**fahd2a (Fumarylacetoacetate hydrolase domain-containing protein 2A) in Danio rerio [A0A8M9QDP1]**

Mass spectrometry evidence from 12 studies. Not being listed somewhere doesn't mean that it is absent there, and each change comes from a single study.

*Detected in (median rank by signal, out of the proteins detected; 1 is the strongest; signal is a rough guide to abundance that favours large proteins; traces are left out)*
* embryo	no. 380 of 4600 (2 studies, 240 to 520)
* liver	no. 360 of 3000 (2 studies, 290 to 440)
* gut	no. 220 of 480 (1 study)
* sperm	no. 1100 of 4700 (1 study)
* gastrointestinal tract	no. 780 of 1700 (1 study)
* ventricle	no. 1600 of 5000 (1 study)
* eye	no. 1300 of 2700 (1 study)
* larva	no. 2000 of 6000 (1 study)
* atrium	no. 1900 of 5300 (1 study)
* larval trunk	no. 3000 of 5700 (1 study)
* PAC2 cells	no. 3100 of 6400 (1 study)

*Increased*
* zebrafish PAC2 embryonic cell line cultured cells | day 14 (stationary phase) vs day 8 (exponential phase) | 1.6× (n=4)
* zebrafish PAC2 embryonic cell line cultured cells | day 28 (late stationary phase) vs day 4 (early exponential phase) | 1.6× (n=3)
* zebrafish PAC2 embryonic cell line cultured cells | day 18 (early stationary phase) vs day 7 (mid-exponential phase) | 1.8× (n=3)